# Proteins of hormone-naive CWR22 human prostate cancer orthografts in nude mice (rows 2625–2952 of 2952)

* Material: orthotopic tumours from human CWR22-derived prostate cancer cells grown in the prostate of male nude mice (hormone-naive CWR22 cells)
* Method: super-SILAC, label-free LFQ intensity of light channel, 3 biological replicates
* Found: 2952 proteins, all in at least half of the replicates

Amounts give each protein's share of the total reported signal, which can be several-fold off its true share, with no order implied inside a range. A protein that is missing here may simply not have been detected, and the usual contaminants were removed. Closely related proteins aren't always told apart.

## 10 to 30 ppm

| Gene | Description |
| --- | --- |
| A8K8U3 | Calcium-transporting ATPase |
| ABCF2 | ATP-binding cassette sub-family F member 2 |
| ACOT9 | Acyl-coenzyme A thioesterase 9, mitochondrial |
| ADGRG6 | Adhesion G-protein coupled receptor G6 |
| AKT1S1 | Proline-rich AKT1 substrate 1 |
| ANAPC1 | Anaphase-promoting complex subunit 1 |
| ANKZF1 | tRNA endonuclease ANKZF1 |
| ANLN | Anillin |
| AR | Androgen receptor |
| ARFGAP1 | ADP-ribosylation factor GTPase-activating protein 1 |
| ARHGAP18 | Rho GTPase-activating protein 18 |
| ARK2N | Protein ARK2N |
| ARL6IP6 | ADP-ribosylation factor-like protein 6-interacting protein 6 |
| ASCC1 | Activating signal cointegrator 1 complex subunit 1 |
| ASS1 | Argininosuccinate synthase |
| ATG5 | Autophagy protein 5 |
| ATRN | Attractin |
| BAD | Bcl2-associated agonist of cell death |
| BAIAP2L1 | BAR/IMD domain-containing adapter protein 2-like 1 |
| BLOC1S4 | Biogenesis of lysosome-related organelles complex 1 subunit 4 |
| BMS1 | Ribosome biogenesis protein BMS1 homolog |
| BPTF | Nucleosome-remodeling factor subunit BPTF |
| C1orf122 | Uncharacterized protein C1orf122 |
| C2orf49 | Ashwin |
| C2orf72 | Uncharacterized protein C2orf72 |
| C2orf76 | UPF0538 protein C2orf76 |
| C5orf24 | UPF0461 protein C5orf24 |
| CASP2 | Caspase-2 |
| CASP3 | Caspase-3 |
| CCDC186 | Coiled-coil domain-containing protein 186 |
| CCDC93 | Coiled-coil domain-containing protein 93 |
| CCNB1 | G2/mitotic-specific cyclin-B1 |
| CENPA | Histone H3-like centromeric protein A |
| CERS4 | Ceramide synthase 4 |
| CFAP298 | Cilia- and flagella-associated protein 298 |
| CGREF1 | Cell growth regulator with EF hand domain protein 1 |
| CHEK2 | Serine/threonine-protein kinase Chk2 |
| CHMP6 | Charged multivesicular body protein 6 |
| CIB1 | Calcium and integrin-binding protein 1 |
| CLN5 | Bis(monoacylglycero)phosphate synthase CLN5 |
| COG3 | Conserved oligomeric Golgi complex subunit 3 |
| COMMD6 | COMM domain-containing protein 6 |
| COX18 | Cytochrome c oxidase assembly protein COX18, mitochondrial |
| CREG1 | Protein CREG1 |
| CTNNAL1 | Alpha-catulin |
| CTU2 | Cytoplasmic tRNA 2-thiolation protein 2 |
| CXXC1 | CXXC-type zinc finger protein 1 |
| DDHD2 | Triacylglycerol hydrolase DDHD2 |
| DIS3L2 | DIS3-like exonuclease 2 |
| DNAJB12 | DnaJ homolog subfamily B member 12 |
| DOP1B | Protein DOP1B |
| DPH5 | Diphthine methyl ester synthase |
| DTNA | Dystrobrevin alpha |
| DUS2 | tRNA-dihydrouridine(20) synthase [NAD(P)+]-like |
| DYNC2H1 | Cytoplasmic dynein 2 heavy chain 1 |
| EEPD1 | Endonuclease/exonuclease/phosphatase family domain-containing protein 1 |
| EHBP1 | EH domain-binding protein 1 |
| EHD1 | EH domain-containing protein 1 |
| EIF4EBP2 | Eukaryotic translation initiation factor 4E-binding protein 2 |
| ELP4 | Elongator complex protein 4 |
| EPHB3 | Ephrin type-B receptor 3 |
| EPHB4 | Ephrin type-B receptor 4 |
| ERCC6 | DNA excision repair protein ERCC-6 |
| ERCC6L | DNA excision repair protein ERCC-6-like |
| ERI1 | 3'-5' exoribonuclease 1 |
| FADD | FAS-associated death domain protein |
| FAM120C | Constitutive coactivator of PPAR-gamma-like protein 2 |
| FAM169A | Soluble lamin-associated protein of 75 kDa |
| FAM83H | Protein FAM83H |
| FBXL15 | F-box/LRR-repeat protein 15 |
| FKBP1A | Peptidyl-prolyl cis-trans isomerase FKBP1A |
| FRMD8 | FERM domain-containing protein 8 |
| FUNDC2 | FUN14 domain-containing protein 2 |
| GCLC | Glutamate--cysteine ligase catalytic subunit |
| GDPGP1 | GDP-D-glucose phosphorylase 1 |
| GINS4 | DNA replication complex GINS protein SLD5 |
| GNL2 | Nucleolar GTP-binding protein 2 |
| GPSM1 | G-protein-signaling modulator 1 |
| GTF2E1 | General transcription factor IIE subunit 1 |
| GTF2F2 | General transcription factor IIF subunit 2 |
| HDHD2 | Haloacid dehalogenase-like hydrolase domain-containing protein 2 |
| HELLS | Lymphoid-specific helicase |
| HEXIM1 | Protein HEXIM1 |
| HMGN4 | High mobility group nucleosome-binding domain-containing protein 4 |
| HMMR | Hyaluronan mediated motility receptor |
| HNRNPC | Heterogeneous nuclear ribonucleoproteins C1/C2 |
| HOXB13 | Homeobox protein Hox-B13 |
| HSBP1 | Heat shock factor-binding protein 1 |
| HSF1 | Heat shock factor protein 1 |
| HSPBP1 | Hsp70-binding protein 1 |
| HTATSF1 | 17S U2 SnRNP complex component HTATSF1 |
| IFRD2 | Interferon-related developmental regulator 2 |
| IKBKB | Inhibitor of nuclear factor kappa-B kinase subunit beta |
| INTS15 | Integrator complex subunit 15 |
| INTS7 | Integrator complex subunit 7 |
| IQSEC1 | IQ motif and SEC7 domain-containing protein 1 |
| KLHDC4 | Kelch domain-containing protein 4 |
| KXD1 | KxDL motif-containing protein 1 |
| LGALS3BP | Galectin-3-binding protein |
| LRCH4 | Leucine-rich repeat and calponin homology domain-containing protein 4 |
| LRRFIP2 | Leucine-rich repeat flightless-interacting protein 2 |
| MAGEC2 | Melanoma-associated antigen C2 |
| MAP7D1 | MAP7 domain-containing protein 1 |
| MAPK12 | Mitogen-activated protein kinase 12 |
| MAPK13 | Mitogen-activated protein kinase 13 |
| MARK2 | Serine/threonine-protein kinase MARK2 |
| MAVS | Mitochondrial antiviral-signaling protein |
| MB | Myoglobin |
| MED1 | Mediator of RNA polymerase II transcription subunit 1 |
| MED27 | Mediator of RNA polymerase II transcription subunit 27 |
| METTL3 | N(6)-adenosine-methyltransferase catalytic subunit METTL3 |
| MPV17 | Mitochondrial inner membrane protein Mpv17 |
| MRPL35 | Large ribosomal subunit protein bL35m |
| MRTFB | Myocardin-related transcription factor B |
| MSRB2 | Methionine-R-sulfoxide reductase B2, mitochondrial |
| NCAPH2 | Condensin-2 complex subunit H2 |
| NDRG2 | Protein NDRG2 |
| NF1 | Neurofibromin |
| NFKBIE | NF-kappa-B inhibitor epsilon |
| NOM1 | Nucleolar MIF4G domain-containing protein 1 |
| NOSIP | Nitric oxide synthase-interacting protein |
| NPLOC4 | Nuclear protein localization protein 4 homolog |
| NSMCE3 | Non-structural maintenance of chromosomes element 3 homolog |
| NSUN6 | tRNA (cytosine(72)-C(5))-methyltransferase NSUN6 |
| NT5C2 | Cytosolic purine 5'-nucleotidase |
| NUDT15 | Nucleotide triphosphate diphosphatase NUDT15 |
| OCLN | Occludin |
| ORC5 | Origin recognition complex subunit 5 |
| P4HTM | Transmembrane prolyl 4-hydroxylase |
| PARG | Poly(ADP-ribose) glycohydrolase |
| PAXBP1 | PAX3- and PAX7-binding protein 1 |
| PBXIP1 | Pre-B-cell leukemia transcription factor-interacting protein 1 |
| PCIF1 | mRNA (2'-O-methyladenosine-N(6)-)-methyltransferase |
| PDPK1 | 3-phosphoinositide-dependent protein kinase 1 |
| PEX1 | Peroxisomal ATPase PEX1 |
| PEX12 | Peroxisome assembly protein 12 |
| PEX5 | Peroxisomal targeting signal 1 receptor |
| PHF3 | PHD finger protein 3 |
| PHF8 | Histone lysine demethylase PHF8 |
| PHKA2 | Phosphorylase b kinase regulatory subunit alpha, liver isoform |
| PHYH | Phytanoyl-CoA dioxygenase, peroxisomal |
| PIGO | GPI ethanolamine phosphate transferase 3, catalytic subunit |
| PIGX | GPI alpha-1,4-mannosyltransferase I, stabilizing subunit |
| PKP4 | Plakophilin-4 |
| PLCB4 | 1-phosphatidylinositol 4,5-bisphosphate phosphodiesterase beta-4 |
| PLS1 | Plastin-1 |
| POLD3 | DNA polymerase delta subunit 3 |
| POLDIP3 | Polymerase delta-interacting protein 3 |
| POLR3E | DNA-directed RNA polymerase III subunit RPC5 |
| PPFIA1 | Liprin-alpha-1 |
| PPIL2 | RING-type E3 ubiquitin-protein ligase PPIL2 |
| PRDM15 | PR domain zinc finger protein 15 |
| PRKAR1A | cAMP-dependent protein kinase type I-alpha regulatory subunit |
| PRKD1 | Serine/threonine-protein kinase D1 |
| PRMT9 | Protein arginine N-methyltransferase 9 |
| PSPC1 | Paraspeckle component 1 |
| PTK7 | Inactive tyrosine-protein kinase 7 |
| PTPRB | Receptor-type tyrosine-protein phosphatase beta |
| PTRH1 | Peptidyl-tRNA hydrolase |
| PUDP | Pseudouridine-5'-phosphatase |
| PUS7L | Pseudouridylate synthase PUS7L |
| QRSL1 | Glutamyl-tRNA(Gln) amidotransferase subunit A, mitochondrial |
| RABEP2 | Rab GTPase-binding effector protein 2 |
| RABEPK | Rab9 effector protein with kelch motifs |
| RABGAP1 | Rab GTPase-activating protein 1 |
| RAD17 | Cell cycle checkpoint protein RAD17 |
| RBM17 | Splicing factor 45 |
| RBM33 | RNA-binding protein 33 |
| RBM45 | RNA-binding protein 45 |
| RBM7 | RNA-binding protein 7 |
| RDH13 | Retinol dehydrogenase 13 |
| REPS2 | RalBP1-associated Eps domain-containing protein 2 |
| RFK | Riboflavin kinase |
| RMND1 | Required for meiotic nuclear division protein 1 homolog |
| RNF126 | E3 ubiquitin-protein ligase RNF126 |
| RNF214 | RING finger protein 214 |
| RNF25 | E3 ubiquitin-protein ligase RNF25 |
| RPP38 | Ribonuclease P protein subunit p38 |
| SDE2 | Splicing regulator SDE2 |
| SENP3 | Sentrin-specific protease 3 |
| SFXN4 | Sideroflexin-4 |
| SIAE | Sialate O-acetylesterase |
| SIRT1 | NAD-dependent protein deacetylase sirtuin-1 |
| SLBP | Histone RNA hairpin-binding protein |
| SLC25A20 | Mitochondrial carnitine/acylcarnitine carrier protein |
| SLC27A1 | Long-chain fatty acid transport protein 1 |
| SLFN5 | Schlafen family member 5 |
| SLMAP | Sarcolemmal membrane-associated protein |
| SMN1 | Survival motor neuron protein |
| SMPD1 | Sphingomyelin phosphodiesterase |
| SNX7 | Sorting nexin-7 |
| SNX8 | Sorting nexin-8 |
| SPAG7 | Sperm-associated antigen 7 |
| SPATS2 | Spermatogenesis-associated serine-rich protein 2 |
| SPG7 | Mitochondrial inner membrane m-AAA protease component paraplegin |
| SPINDOC | Spindlin interactor and repressor of chromatin-binding protein |
| SPTY2D1 | Protein SPT2 homolog |
| SRD5A3 | Polyprenal reductase |
| SRFBP1 | Serum response factor-binding protein 1 |
| STAP2 | Signal-transducing adaptor protein 2 |
| STK3 | Serine/threonine-protein kinase 3 |
| STRN4 | Striatin-4 |
| STX6 | Syntaxin-6 |
| TACC3 | Transforming acidic coiled-coil-containing protein 3 |
| TBC1D10B | TBC1 domain family member 10B |
| TBCC | Tubulin-specific chaperone C |
| TBX3 | T-box transcription factor TBX3 |
| TCAF1 | TRPM8 channel-associated factor 1 |
| THG1L | Probable tRNA(His) guanylyltransferase |
| THTPA | Thiamine-triphosphatase |
| TK1 | Thymidine kinase, cytosolic |
| TMEM106B | Transmembrane protein 106B |
| TMEM165 | Putative divalent cation/proton antiporter TMEM165 |
| TOM1L2 | TOM1-like protein 2 |
| TRAM1 | Translocating chain-associated membrane protein 1 |
| TRAPPC12 | Trafficking protein particle complex subunit 12 |
| TRIM26 | Tripartite motif-containing protein 26 |
| TRIOBP | TRIO and F-actin-binding protein |
| TRMT61B | tRNA (adenine(58)-N(1))-methyltransferase, mitochondrial |
| TSC22D4 | TSC22 domain family protein 4 |
| TSEN15 | tRNA-splicing endonuclease subunit Sen15 |
| TTC9C | Tetratricopeptide repeat protein 9C |
| TUT7 | Terminal uridylyltransferase 7 |
| TXNDC12 | Thioredoxin domain-containing protein 12 |
| TXNRD3 | Thioredoxin reductase 3 |
| UBAC1 | Ubiquitin-associated domain-containing protein 1 |
| UBLCP1 | Ubiquitin-like domain-containing CTD phosphatase 1 |
| UCHL3 | Ubiquitin carboxyl-terminal hydrolase isozyme L3 |
| UIMC1 | BRCA1-A complex subunit RAP80 |
| UVSSA | UV-stimulated scaffold protein A |
| VPS16 | Vacuolar protein sorting-associated protein 16 homolog |
| WAC | WW domain-containing adapter protein with coiled-coil |
| WDR44 | WD repeat-containing protein 44 |
| WDR89 | WD repeat-containing protein 89 |
| WRAP53 | Telomerase Cajal body protein 1 |
| XRN1 | 5'-3' exoribonuclease 1 |
| YIPF6 | Protein YIPF6 |
| ZC2HC1A | Zinc finger C2HC domain-containing protein 1A |
| ZC3H13 | Zinc finger CCCH domain-containing protein 13 |
| ZFYVE16 | Zinc finger FYVE domain-containing protein 16 |
| ZNF3 | Zinc finger protein 3 |
| ZNF649 | Zinc finger protein 649 |
| ZNF836 | Zinc finger protein 836 |

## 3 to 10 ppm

| Gene name | Description |
| --- | --- |
| ACSF2 | Medium-chain acyl-CoA ligase ACSF2, mitochondrial |
| AFG1L | AFG1-like ATPase |
| ANK3 | Ankyrin-3 |
| ARID1A | AT-rich interactive domain-containing protein 1A |
| ATP13A3 | Polyamine-transporting ATPase 13A3 |
| B3GALT6 | Beta-1,3-galactosyltransferase 6 |
| BAG3 | BAG family molecular chaperone regulator 3 |
| BEND3 | BEN domain-containing protein 3 |
| BPGM | Bisphosphoglycerate mutase |
| CARHSP1 | Calcium-regulated heat-stable protein 1 |
| DLGAP4 | Disks large-associated protein 4 |
| ECHDC3 | Enoyl-CoA hydratase domain-containing protein 3, mitochondrial |
| EMB | Embigin |
| ENAH | Protein enabled homolog |
| ENTR1 | Endosome-associated-trafficking regulator 1 |
| ERBIN | Erbin |
| GOLGA1 | Golgin subfamily A member 1 |
| GORASP1 | Golgi reassembly-stacking protein 1 |
| GRB10 | Growth factor receptor-bound protein 10 |
| GSTT2B/GSTT2 | Glutathione S-transferase theta-2B |
| H1-6 | Histone H1t |
| HOMER2 | Homer protein homolog 2 |
| IKBKG | NF-kappa-B essential modulator |
| INSR | Insulin receptor |
| IRAK1 | Interleukin-1 receptor-associated kinase 1 |
| KLC3 | Kinesin light chain 3 |
| KMT2A | Histone-lysine N-methyltransferase 2A |
| KNSTRN | Small kinetochore-associated protein |
| MAGEA10 | Melanoma-associated antigen 10 |
| MAP3K20 | Mitogen-activated protein kinase kinase kinase 20 |
| MCEE | Methylmalonyl-CoA epimerase, mitochondrial |
| MED15 | Mediator of RNA polymerase II transcription subunit 15 |
| MPP7 | MAGUK p55 subfamily member 7 |
| N4BP1 | NEDD4-binding protein 1 |
| NAA80 | N-alpha-acetyltransferase 80 |
| NBN | Nibrin |
| NCBP3 | Nuclear cap-binding protein subunit 3 |
| NFRKB | Nuclear factor related to kappa-B-binding protein |
| NHSL3 | NHS-like protein 3 |
| NPDC1 | Neural proliferation differentiation and control protein 1 |
| NSRP1 | Nuclear speckle splicing regulatory protein 1 |
| PATJ | InaD-like protein |
| PHKG2 | Phosphorylase b kinase gamma catalytic chain, liver/testis isoform |
| PIK3R1 | Phosphatidylinositol 3-kinase regulatory subunit alpha |
| PJA2 | E3 ubiquitin-protein ligase Praja-2 |
| PODXL2 | Podocalyxin-like protein 2 |
| PPFIBP2 | Liprin-beta-2 |
| PRNP | Major prion protein |
| PRRC2B | Protein PRRC2B |
| PRXL2B | Prostamide/prostaglandin F synthase |
| RAMAC | RNA guanine-N7 methyltransferase activating subunit |
| RAPGEF6 | Rap guanine nucleotide exchange factor 6 |
| RBBP8NL | RBBP8 N-terminal-like protein |
| RBSN | Rabenosyn-5 |
| SCAF1 | Splicing factor, arginine/serine-rich 19 |
| SNX15 | Sorting nexin-15 |
| SUGP1 | SURP and G-patch domain-containing protein 1 |
| SULT2B1 | Sulfotransferase 2B1 |
| SYNE2 | Nesprin-2 |
| TACC1 | Transforming acidic coiled-coil-containing protein 1 |
| TANC1 | Protein TANC1 |
| TFPI | Tissue factor pathway inhibitor |
| TJP1 | Tight junction protein 1 |
| TJP3 | Tight junction protein ZO-3 |
| TMED8 | Protein TMED8 |
| TMEM41A | Transmembrane protein 41A |
| TMEM94 | Transmembrane protein 94 |
| TRMU | Mitochondrial tRNA-specific 2-thiouridylase 1 |
| TSEN34 | tRNA-splicing endonuclease subunit Sen34 |
| TXLNG | Gamma-taxilin |
| UGT2B17/UGT2B15 | UDP-glucuronosyltransferase 2B17 |
| VMA22 | Vacuolar ATPase assembly protein VMA22 |
| ZBTB7B | Zinc finger and BTB domain-containing protein 7B |
| ZFP37 | Zinc finger protein 37 homolog |
| ZNF141 | Zinc finger protein 141 |

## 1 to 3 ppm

| Gene | Protein name |
| --- | --- |
| EAF1 | ELL-associated factor 1 |
| FBXO44 | F-box only protein 44 |
| JMY | Junction-mediating and -regulatory protein |
| PHF2 | Lysine-specific demethylase PHF2 |
| TLK1 | Serine/threonine-protein kinase tousled-like 1 |
| TSC1 | Hamartin |
| TSKU | Tsukushi |
| ZNF467 | Zinc finger protein 467 |
| ZNF615 | Zinc finger protein 615 |

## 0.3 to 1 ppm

| Gene | Protein |
| --- | --- |
| SNX25 | Sorting nexin-25 |